== At1g75510 At1g75700 in Arabidopsis thaliana ==

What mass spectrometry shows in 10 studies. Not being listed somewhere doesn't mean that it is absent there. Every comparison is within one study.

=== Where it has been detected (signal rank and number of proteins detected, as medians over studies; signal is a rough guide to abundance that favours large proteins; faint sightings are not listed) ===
* whole plant; #3700 of 10000 (1 study)
* cell suspension culture; #3000 of 4800 (1 study)
* seedling; #3600 of 6100 (5 studies, 3200 to 4600)

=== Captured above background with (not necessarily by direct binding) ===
* GBPL3-TurboID-3HA pull-down vs wild-type control pull-down — streptavidin pull-downs from biotin-treated 7-day-old Arabidopsis thaliana seedlings — quantified only in GBPL3 bait (n=2)
* ACINUS-TurboID vs TurboID-YFP control — streptavidin pull-downs from 10-day-old Arabidopsis thaliana seedlings — 4.2x (n=3)
* ACINUSΔRSB-TurboID vs TurboID-YFP control — streptavidin pull-downs from 10-day-old Arabidopsis thaliana seedlings — 3.7x (n=3)
* histone H2B-TurboID pull-down vs nuclear TurboID-YFP control — biotin-labelled streptavidin pull-downs from transgenic Arabidopsis thaliana seedlings expressing nuclear TurboID-YFP — 3.7x (n=3)